# Bos taurus HSPD1 (60 kDa heat shock protein, mitochondrial) [P31081]

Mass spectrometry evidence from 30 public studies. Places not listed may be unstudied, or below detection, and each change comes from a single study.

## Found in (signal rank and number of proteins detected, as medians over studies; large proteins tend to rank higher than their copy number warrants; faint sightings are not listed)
- kidney | rank 8 of 5200 (1 study)
- 4-6 cell embryo | rank 7 of 1600 (1 study)
- embryo | rank 9 of 1700 (1 study)
- 8-12 cell embryo | rank 9 of 1600 (1 study)
- blastocyst | rank 22 of 2200 (2 studies, 9 to 36)
- arcuate nucleus | rank 35 of 4300 (1 study)
- myoblasts | rank 50 of 4800 (1 study)
- MDBK cells (Bos taurus with Caprine alphaherpesvirus 1) | rank 48 of 3100 (1 study)
- oocytes | rank 24 of 700 (2 studies, 23 to 25)
- testis | rank 61 of 4400 (1 study)
- corpus luteum | rank 40 of 1700 (1 study)
- MDBK cells | rank 63 of 3100 (1 study)
- cerebral cortex | rank 45 of 1200 (1 study)
- cumulus cells | rank 62 of 2100 (1 study)
- rumen epithelium | rank 79 of 3000 (1 study)
- endometrial epithelial cells | rank 65 of 1700 (1 study)
- anterior pituitary | rank 98 of 3800 (1 study)
- granulosa cells | rank 180 of 4100 (1 study)
- sperm | rank 150 of 1700 (3 studies, 150 to 210)
- submandibular gland | rank 270 of 3100 (1 study)
- milk somatic cells | rank 260 of 1500 (1 study)
- skeletal muscle | rank 330 of 940 (1 study)
- longissimus thoracis muscle | rank 340 of 600 (1 study)

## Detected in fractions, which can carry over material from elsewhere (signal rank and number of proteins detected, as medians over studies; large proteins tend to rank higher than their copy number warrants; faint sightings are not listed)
- heart, mitochondria | rank 87 of 3500 (1 study)
- liver, membranes | rank 68 of 1000 (1 study)
- retinal rod outer segment discs, membranes | rank 110 of 380 (1 study)
- rod outer segments, membranes | rank 310 of 2900 (1 study)
- oviduct, decellularized extracellular matrix | rank 380 of 2500 (1 study)
- endometrium, decellularized extracellular matrix | rank 380 of 1900 (1 study)
- ovarian medulla, decellularized extracellular matrix | rank 520 of 2200 (1 study)
- ovarian cortex, decellularized extracellular matrix | rank 510 of 1900 (1 study)

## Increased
- TNFα/IL-6/sIL-6R cytokines vs untreated, in culture medium of knee articular cartilage explants from 1-2-week-old calves: quantified only in cytokines (n=3)
- injury plus cytokines vs untreated, in culture medium of knee articular cartilage explants from 1-2-week-old calves: quantified only in injury + cytokines (n=3)
- estrous cycle day 8-12 vs day 5-7, in corpus luteum of German Fleckvieh dairy cows: 2.1× (n=8)

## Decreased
- dexamethasone vs none, both with injury plus cytokines, in culture medium of knee articular cartilage explants from 1-2-week-old calves: 3.4× (n=3)